== Arabidopsis thaliana GPI8, Peptidase C13 family ==

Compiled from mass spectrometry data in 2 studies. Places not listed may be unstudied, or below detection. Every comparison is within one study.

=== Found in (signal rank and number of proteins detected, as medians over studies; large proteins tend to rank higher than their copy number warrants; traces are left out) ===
- seed	no. 5000 of 7800 (1 study)

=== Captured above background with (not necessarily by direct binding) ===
- CASP1-TurboID vs cytosolic TurboID — streptavidin pull-downs from roots of Arabidopsis thaliana seedlings fed biotin — quantified only in CASP1-TurboID (n=3)
- CASP1-TurboID vs plasma membrane TurboID (SYP122) — streptavidin pull-downs from roots of Arabidopsis thaliana seedlings fed biotin — quantified only in CASP1-TurboID (n=3)